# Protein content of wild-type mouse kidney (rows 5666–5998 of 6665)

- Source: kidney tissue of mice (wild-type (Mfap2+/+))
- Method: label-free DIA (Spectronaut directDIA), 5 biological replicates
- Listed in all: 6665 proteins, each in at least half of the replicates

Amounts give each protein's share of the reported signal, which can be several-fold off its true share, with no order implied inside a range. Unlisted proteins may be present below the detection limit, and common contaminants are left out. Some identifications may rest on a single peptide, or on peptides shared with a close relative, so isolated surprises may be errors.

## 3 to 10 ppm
gene name,name
Abca9,ATP-binding cassette sub-family A member 9
Abhd2,Monoacylglycerol lipase ABHD2
Adgrl2,Adhesion G protein-coupled receptor L2
Afap1l1,Actin filament-associated protein 1-like 1
Aida,"Axin interactor, dorsalization-associated protein"
Ankrd11,Ankyrin repeat domain-containing protein 11
Ankrd23,Ankyrin repeat domain-containing protein 23
Ankrd28,Serine/threonine-protein phosphatase 6 regulatory ankyrin repeat subunit A
Aph1c,Putative gamma-secretase subunit APH-1C
Arfrp1,ADP-ribosylation factor-related protein 1
Arhgef40,Rho guanine nucleotide exchange factor 40
Ark2n,Protein ARK2N
Asb6,Ankyrin repeat and SOCS box protein 6
Ascc2,Activating signal cointegrator 1 complex subunit 2
Atp6v0c,V-type proton ATPase 16 kDa proteolipid subunit c
Atr,Serine/threonine-protein kinase ATR
Atrx,Transcriptional regulator ATRX
B3galt6,"Beta-1,3-galactosyltransferase 6"
Bcap29,B-cell receptor-associated protein 29
Bccip,BRCA2 and CDKN1A-interacting protein
Becn1,Beclin-1
Blnk,B-cell linker protein
Bloc1s1,Biogenesis of lysosome-related organelles complex 1 subunit 1
Bltp2,Bridge-like lipid transfer protein family member 2
Bud23,18S rRNA (guanine-N(7))-methyltransferase
Bysl,Bystin
C1qb,Complement C1q subcomponent subunit B
Ca8,Carbonic anhydrase-related protein
Cap2,Adenylyl cyclase-associated protein 2
Carm1,Histone-arginine methyltransferase CARM1
Cav2,Caveolin-2
Ccdc127,Coiled-coil domain-containing protein 127
Ccdc25,Coiled-coil domain-containing protein 25
Cd63,CD63 antigen
Cd9,CD9 antigen
Cdc26,Anaphase-promoting complex subunit CDC26
Cdk7,Cyclin-dependent kinase 7
Cdr2,Cerebellar degeneration-related protein 2
Celf1,CUGBP Elav-like family member 1
Cemip2,Cell surface hyaluronidase
Cep131,Centrosomal protein of 131 kDa
Cers4,Ceramide synthase 4
Cgrrf1,Cell growth regulator with RING finger domain protein 1
Chchd2,Coiled-coil-helix-coiled-coil-helix domain-containing protein 2
Chlsn,Cholesin
Cln5,Bis(monoacylglycero)phosphate synthase CLN5
Cmss1,Protein CMSS1
Cmtm7,CKLF-like MARVEL transmembrane domain-containing protein 7
Cnksr3,Connector enhancer of kinase suppressor of ras 3
Cnnm4,Metal transporter CNNM4
Cntfr,Ciliary neurotrophic factor receptor subunit alpha
Coa5,Cytochrome c oxidase assembly factor 5
Col4a1,Collagen alpha-1(IV) chain
Cpe,Carboxypeptidase E
Cpn2,Carboxypeptidase N subunit 2
Csgalnact2,Chondroitin sulfate N-acetylgalactosaminyltransferase 2
Ctu1,Cytoplasmic tRNA 2-thiolation protein 1
Cwc22,Pre-mRNA-splicing factor CWC22 homolog
Cyb5r4,Cytochrome b5 reductase 4
Cyp39a1,24-hydroxycholesterol 7-alpha-hydroxylase
Ddhd1,Phospholipase DDHD1
Ddn,Dendrin
Dgcr8,Microprocessor complex subunit DGCR8
Dhcr7,7-dehydrocholesterol reductase
Dip2a,Disco-interacting protein 2 homolog A
Dnaaf9,Dynein axonemal assembly factor 9
Dnajc9,DnaJ homolog subfamily C member 9
Dph3,Diphthamide biosynthesis protein 3
Drap1,Dr1-associated corepressor
Dus2,tRNA-dihydrouridine(20) synthase [NAD(P)+]-like
Dvl3,Segment polarity protein dishevelled homolog DVL-3
Dynlt3,Dynein light chain Tctex-type 3
Ece1,Endothelin-converting enzyme 1
Edem3,ER degradation-enhancing alpha-mannosidase-like protein 3
Ell,RNA polymerase II elongation factor ELL
Elovl2,Very long chain fatty acid elongase 2
Enpp2,Autotaxin
Ep300,Histone acetyltransferase p300
Ephb2,Ephrin type-B receptor 2
Ephb4,Ephrin type-B receptor 4
Erg,Transcriptional regulator ERG
Etv6,Transcription factor ETV6
Eya3,Protein phosphatase EYA3
Fabp5,Fatty acid-binding protein 5
Fam120b,Constitutive coactivator of peroxisome proliferator-activated receptor gamma
Fam91a1,Protein FAM91A1
Fblim1,Filamin-binding LIM protein 1
Fbln5,Fibulin-5
Fchsd2,F-BAR and double SH3 domains protein 2
Filip1l,Filamin A-interacting protein 1-like
Fmn1,Formin-1
Gas6,Growth arrest-specific protein 6
Gbp5,Guanylate-binding protein 5
Gdap2,Ganglioside-induced differentiation-associated protein 2
Gdpgp1,GDP-D-glucose phosphorylase 1
Gemin6,Gem-associated protein 6
Gm4952,Glycine N-acyltransferase-like protein
Gmeb2,Glucocorticoid modulatory element-binding protein 2
Golim4,Golgi integral membrane protein 4
Gpat4,Glycerol-3-phosphate acyltransferase 4
Gpc1,Glypican-1
Gprin3,G protein-regulated inducer of neurite outgrowth 3
Grpel2,"GrpE protein homolog 2, mitochondrial"
Gtf2e1,General transcription factor IIE subunit 1
Gtf2h1,General transcription factor IIH subunit 1
Gtf3c5,General transcription factor 3C polypeptide 5
Gtpbp6,Putative GTP-binding protein 6
Habp2,Factor VII-activating protease
Helb,DNA helicase B
Hhatl,Protein-cysteine N-palmitoyltransferase HHAT-like protein
Hmbox1,Homeobox-containing protein 1
Hnf1a,Hepatocyte nuclear factor 1-alpha
Hpdl,4-hydroxyphenylpyruvate dioxygenase-like protein
Hsd17b7,3-keto-steroid reductase/17-beta-hydroxysteroid dehydrogenase 7
Ift25,Intraflagellar transport protein 25 homolog
Ift27,Intraflagellar transport protein 27 homolog
Ift56,Intraflagellar transport protein 56
Il10rb,Interleukin-10 receptor subunit beta
Il16,Pro-interleukin-16
Ints11,Integrator complex subunit 11
Ints9,Integrator complex subunit 9
Ip6k1,Inositol hexakisphosphate kinase 1
Irak4,Interleukin-1 receptor-associated kinase 4
Itfg2,KICSTOR complex protein ITFG2
Itga4,Integrin alpha-4
Jmjd6,Bifunctional arginine demethylase and lysyl-hydroxylase JMJD6
Kank4,KN motif and ankyrin repeat domain-containing protein 4
Kctd1,BTB/POZ domain-containing protein KCTD1
Kctd19,BTB/POZ domain-containing protein KCTD19
Kctd9,BTB/POZ domain-containing protein KCTD9
Kdf1,Keratinocyte differentiation factor 1
Klhdc7a,Kelch domain-containing protein 7A
Lats1,Serine/threonine-protein kinase LATS1
Leprot,Leptin receptor gene-related protein
Lmbrd1,Lysosomal cobalamin transport escort protein LMBD1
Lrrc58,Leucine-rich repeat-containing protein 58
Ly6c1,Lymphocyte antigen 6C1
Map2k7,Dual specificity mitogen-activated protein kinase kinase 7
Map3k15,Mitogen-activated protein kinase kinase kinase 15
Map3k6,Mitogen-activated protein kinase kinase kinase 6
Map4k3,Mitogen-activated protein kinase kinase kinase kinase 3
Mapk8ip3,C-Jun-amino-terminal kinase-interacting protein 3
Mast2,Microtubule-associated serine/threonine-protein kinase 2
Mbd3,Methyl-CpG-binding domain protein 3
Mcm4,DNA replication licensing factor MCM4
Med15,Mediator of RNA polymerase II transcription subunit 15
Med23,Mediator of RNA polymerase II transcription subunit 23
Med31,Mediator of RNA polymerase II transcription subunit 31
Med7,Mediator of RNA polymerase II transcription subunit 7
Memo1,Protein MEMO1
Mgrn1,E3 ubiquitin-protein ligase MGRN1
Mical1,[F-actin]-monooxygenase MICAL1
Mical3,[F-actin]-monooxygenase MICAL3
Micall1,MICAL-like protein 1
Mid1ip1,Mid1-interacting protein 1
Mkln1,Muskelin
Mks1,Tectonic-like complex member MKS1
Mlst8,Target of rapamycin complex subunit LST8
Mon1b,Vacuolar fusion protein MON1 homolog B
Morc3,MORC family CW-type zinc finger protein 3
Mrpl10,Large ribosomal subunit protein uL10m
Mrpl33,Large ribosomal subunit protein bL33m
Mrpl51,Large ribosomal subunit protein mL51
Mrps25,Small ribosomal subunit protein mS25
Mtcl2,Microtubule cross-linking factor 2
Mvk,Mevalonate kinase
Myh4,Myosin-4
Myo9a,Unconventional myosin-IXa
Myorg,Myogenesis-regulating glycosidase
Nat8f5,Probable N-acetyltransferase family 8 member 5
Ncdn,Neurochondrin
Ncoa2,Nuclear receptor coactivator 2
Ncoa5,Nuclear receptor coactivator 5
Ndfip2,NEDD4 family-interacting protein 2
Nek1,Serine/threonine-protein kinase Nek1
Nipa1,Magnesium transporter NIPA1
Nop14,Nucleolar protein 14
Nox4,NADPH oxidase 4
Npr1,Atrial natriuretic peptide receptor 1
Nrbp2,Nuclear receptor-binding protein 2
Nsun7,Putative methyltransferase NSUN7
Ocrl,Inositol polyphosphate 5-phosphatase OCRL
P01654,Ig kappa chain V-III region PC 2880/PC 1229
Pacs2,Phosphofurin acidic cluster sorting protein 2
Pak1ip1,p21-activated protein kinase-interacting protein 1
Pak4,Serine/threonine-protein kinase PAK 4
Parp14,Protein mono-ADP-ribosyltransferase PARP14
Pcid2,PCI domain-containing protein 2
Pdgfra,Platelet-derived growth factor receptor alpha
Pet100,"Protein PET100 homolog, mitochondrial"
Pgs1,"CDP-diacylglycerol--glycerol-3-phosphate 3-phosphatidyltransferase, mitochondrial"
Phlda2,Pleckstrin homology-like domain family A member 2
Pias1,E3 SUMO-protein ligase PIAS1
Pigb,"GPI alpha-1,2-mannosyltransferase 3"
Pla2g7,Platelet-activating factor acetylhydrolase
Pla2r1,Secretory phospholipase A2 receptor
Plcd3,"1-phosphatidylinositol 4,5-bisphosphate phosphodiesterase delta-3"
Pld2,Phospholipase D2
Plod1,"Procollagen-lysine,2-oxoglutarate 5-dioxygenase 1"
Pno1,RNA-binding protein PNO1
Pold2,DNA polymerase delta subunit 2
Polr1a,DNA-directed RNA polymerase I subunit RPA1
Polr3b,DNA-directed RNA polymerase III subunit RPC2
Ppig,Peptidyl-prolyl cis-trans isomerase G
Ppm1f,Protein phosphatase 1F
Ppp1r14b,Protein phosphatase 1 regulatory subunit 14B
Prepl,Prolyl endopeptidase-like
Prpf38b,Pre-mRNA-splicing factor 38B
Prxl2b,Prostamide/prostaglandin F synthase
Ptdss1,Phosphatidylserine synthase 1
Ptp4a1,Protein tyrosine phosphatase type IVA 1
Ptpn14,Tyrosine-protein phosphatase non-receptor type 14
Ptprm,Receptor-type tyrosine-protein phosphatase mu
Pus10,tRNA pseudouridine synthase Pus10
Pwp2,Periodic tryptophan protein 2 homolog
Q91Z58,Uncharacterized protein C6orf132 homolog
R3hcc1,R3H and coiled-coil domain-containing protein 1
Rab11fip4,Rab11 family-interacting protein 4
Rab20,Ras-related protein Rab-20
Rab27b,Ras-related protein Rab-27B
Rab3b,Ras-related protein Rab-3B
Rapgef2,Rap guanine nucleotide exchange factor 2
Rassf8,Ras association domain-containing protein 8
Rbm28,RNA-binding protein 28
Rcbtb2,RCC1 and BTB domain-containing protein 2
Retreg3,Reticulophagy regulator 3
Rgs10,Regulator of G-protein signaling 10
Rgs6,Regulator of G-protein signaling 6
Rhbdf2,Inactive rhomboid protein 2
Rictor,Rapamycin-insensitive companion of mTOR
Rin3,Ras and Rab interactor 3
Rnf170,E3 ubiquitin-protein ligase RNF170
Rngtt,mRNA-capping enzyme
Rpl7l1,Large ribosomal subunit protein uL30-like 1
Rprd2,Regulation of nuclear pre-mRNA domain-containing protein 2
Rrm1,Ribonucleoside-diphosphate reductase large subunit
Rtn1,Reticulon-1
Rufy2,RUN and FYVE domain-containing protein 2
S100a8,Protein S100-A8
Scfd2,Sec1 family domain-containing protein 2
Scrn1,Secernin-1
Sec14l2,SEC14-like protein 2
Sema7a,Semaphorin-7A
Serpina6,Corticosteroid-binding globulin
Serpind1,Heparin cofactor 2
Sh3bp1,SH3 domain-binding protein 1
Sh3bp2,SH3 domain-binding protein 2
Sharpin,Sharpin
Sipa1,Signal-induced proliferation-associated protein 1
Slc18a1,Chromaffin granule amine transporter
Slc19a3,Thiamine transporter 2
Slc20a2,Sodium-dependent phosphate transporter 2
Slc25a26,Mitochondrial S-adenosylmethionine carrier protein
Slc35b1,Solute carrier family 35 member B1
Slc51a,Organic solute transporter subunit alpha
Slc7a6os,Probable RNA polymerase II nuclear localization protein SLC7A6OS
Slco2b1,Solute carrier organic anion transporter family member 2B1
Slco3a1,Solute carrier organic anion transporter family member 3A1
Slirp,"SRA stem-loop-interacting RNA-binding protein, mitochondrial"
Smarcad1,SWI/SNF-related matrix-associated actin-dependent regulator of chromatin subfamily A containing DEAD/H box 1
Smg5,Nonsense-mediated mRNA decay factor SMG5
Smg6,Telomerase-binding protein EST1A
Smg9,Nonsense-mediated mRNA decay factor SMG9
Smpd1,Sphingomyelin phosphodiesterase
Smurf2,E3 ubiquitin-protein ligase SMURF2
Smyd3,Histone-lysine N-methyltransferase SMYD3
Snx14,Sorting nexin-14
Snx16,Sorting nexin-16
Spg11,Spatacsin
Sppl2a,Signal peptide peptidase-like 2A
Sra1,Steroid receptor RNA activator 1
Srsf9,Serine/arginine-rich splicing factor 9
Stard3,StAR-related lipid transfer protein 3
Steap4,Metalloreductase STEAP4
Stk16,Serine/threonine-protein kinase 16
Stk17b,Serine/threonine-protein kinase 17B
Stn1,CST complex subunit STN1
Stx17,Syntaxin-17
Sufu,Suppressor of fused homolog
Supt16h,FACT complex subunit SPT16
Surf2,Surfeit locus protein 2
Syde1,Rho GTPase-activating protein SYDE1
Syn2,Synapsin-2
Szrd1,SUZ RNA-binding domain-containing
Tbl3,Transducin beta-like protein 3
Tcea3,Transcription elongation factor A protein 3
Tek,Angiopoietin-1 receptor
Terf2ip,Telomeric repeat-binding factor 2-interacting protein 1
Thada,tRNA (32-2'-O)-methyltransferase regulator THADA
Thnsl1,Threonine synthase-like 1
Thyn1,Thymocyte nuclear protein 1
Tia1,Cytotoxic granule associated RNA binding protein TIA1
Tk2,"Thymidine kinase 2, mitochondrial"
Tmem222,Transmembrane protein 222
Tmem252,Transmembrane protein 252
Tmem62,Transmembrane protein 62
Tram2,Translocating chain-associated membrane protein 2
Trex1,Three-prime repair exonuclease 1
Trim3,Tripartite motif-containing protein 3
Trmt1,tRNA (guanine(26)-N(2))-dimethyltransferase
Tspan15,Tetraspanin-15
Tssc4,U5 small nuclear ribonucleoprotein TSSC4
Ttc21b,Tetratricopeptide repeat protein 21B
Txnl4a,Thioredoxin-like protein 4A
Tyk2,Non-receptor tyrosine-protein kinase TYK2
Tysnd1,Peroxisomal leader peptide-processing protease
Ube3b,Ubiquitin-protein ligase E3B
Ube3c,Ubiquitin-protein ligase E3C
Ubl5,Ubiquitin-like protein 5
Ubn2,Ubinuclein-2
Ubtf,Nucleolar transcription factor 1
Ucp1,Mitochondrial brown fat uncoupling protein 1
Uri1,Unconventional prefoldin RPB5 interactor
Usp38,Ubiquitin carboxyl-terminal hydrolase 38
Vav2,Guanine nucleotide exchange factor VAV2
Wac,WW domain-containing adapter protein with coiled-coil
Wdr13,WD repeat-containing protein 13
Wdr55,WD repeat-containing protein 55
Wdr7,WD repeat-containing protein 7
Whr1,Winged helix repair factor 1
Wnk4,Serine/threonine-protein kinase WNK4
Xpo6,Exportin-6
Yju2,Splicing factor YJU2
Ythdc2,3'-5' RNA helicase YTHDC2
Zc3h4,Zinc finger CCCH domain-containing protein 4
Zfand3,AN1-type zinc finger protein 3
Zfyve19,Abscission/NoCut checkpoint regulator
Zmiz1,Zinc finger MIZ domain-containing protein 1
Zmym3,Zinc finger MYM-type protein 3
Znf148,Zinc finger protein 148
Znf354a/Znf354b,Zinc finger protein 354A
Zwint,Outer kinetochore KNL1 complex subunit ZWINT
Zyg11b,Protein zyg-11 homolog B